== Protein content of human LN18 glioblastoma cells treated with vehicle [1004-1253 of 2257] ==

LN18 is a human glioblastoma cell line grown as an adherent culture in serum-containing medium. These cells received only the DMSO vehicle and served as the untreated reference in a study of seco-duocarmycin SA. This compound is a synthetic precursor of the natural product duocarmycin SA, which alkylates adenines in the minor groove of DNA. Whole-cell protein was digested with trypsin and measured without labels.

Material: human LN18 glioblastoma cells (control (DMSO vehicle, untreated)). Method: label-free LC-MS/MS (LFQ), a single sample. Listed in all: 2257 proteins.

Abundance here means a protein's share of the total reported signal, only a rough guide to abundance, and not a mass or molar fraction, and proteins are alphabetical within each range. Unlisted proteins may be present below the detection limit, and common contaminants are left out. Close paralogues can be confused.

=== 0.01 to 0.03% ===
AASDHPPT; ADRM1; ADSL; ADSS2; AIMP2; AKR1B10; ALDH7A1; AP2B1; AP2M1; APEX1; API5; ARF5; ARHGEF2.
ARPC5L; ASL; ATP1B3; ATP5F1C; ATP5PD; ATXN10; BAG2; BCAR1; BCCIP; BOLA2; BRIX1; BTF3; BZW2.
CASP1; CASP3; CBX5; CCS; CD2BP2; CDC5L; CELF1; CFL2; CHMP5; CHORDC1; CKAP5; CLINT1; CLUH.
CNBP; CNP; COPS2; COPS7A; CSNK2B; CTSB; CUL4B; CZIB; DDX46; DDX47; DHX8; DIABLO; DLAT.
DNAJC13; DNM2; DPM3; DPYSL2; DST; DYNC1LI1; DYNLT1; ECH1; ECHS1; ECI1; EEA1; EEF1E1; EGFR.
EHD2; EHD4; EIF2B1; EIF5B; ELAC2; EMC8; ENSA; EPB41L2; EPHA2; ERLIN1; F3; FAM50A; FKBP10.
FLII; FLOT1; FTSJ3; FXR2; GALE; GLG1; GRSF1; GSR; GSS; GTF2F1; HACD3; HDAC2; HM13.
HSBP1; HSD17B12; HTATSF1; IGF2BP3; IPO4; IWS1; KIF5B; KPNA4; LAMP1; LANCL2; LARS1; LETM1; LGALS3.
LIMA1; LRBA; LSM3; LTA4H; LYAR; LYPLA1; M6PR; MAGEA1; MAGED2; MANF; MAP1B; MCM7; MCMBP.
METAP2; MKI67; MSH2; MTA2; MTCH2; MTREX; MYCBP; MYG1; MYO5A/MYO5B; NANS; NDUFB10; NIPSNAP1; NPEPPS.
NUDT1; NUP133; NUP98; OGFOD1; OGFR; OXSR1; P3H1; PAFAH1B2; PAGE2/PAGE2B; PAPSS2; PES1; PFDN6; PFKL.
PHAX; PML; PNN; PPP1R14B; PRKAR1A; PRMT5; PRPSAP2; PSMA2; PSMB3; PSMB9; PSMF1; RAB2A/RAB2B; RAB35.
RBM12; RBM14; RCN2; RDH11; RFC4; RNPEP; RPA3; RPRD1B; RRM2; SARS1; SART1; SDF4; SEC11A.
SEC23IP; SEC24C; SEC31A; SEPTIN2; SH3GL1; SHCBP1; SLC4A7; SMC1A; SMC2; SMC3; SMC4; SMCHD1; SNRPB2.
SNRPE; SNX2; SNX5; SON; SPTBN1; SRP68; SRPRA; SSR1; STAT1; STAT3; STT3B; SUCLG1; SWAP70.
TBL2; TCEA1; TIMM50; TJP1; TM9SF3; TMED2; TMOD3; TOMM20; TOR1AIP1; TPR; TSN; TSR1; TWF1.
UBE2C; UBE2D3/UBE2D2; UBE2O; UGDH; UGGT1; UNC45A; UPF1; UQCRH; VAMP7; VPS26A; VPS4A; WDR12; WDR3.
ZMPSTE24.

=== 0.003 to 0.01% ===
ACSL3; BID; CAP2; CT45A2/CT45A9/CT45A8/…; DNMT1; DUSP3; EMG1; EXOC4; FAF1; FAM162A; GNPDA1; HSPBP1; IST1; LRRC47; MMS19.
NIBAN2; PAWR; PFDN4; PICALM; PPP4C; PRPF38A; QKI; RFC3; SART3; SMS; SNW1; XPOT; YES1.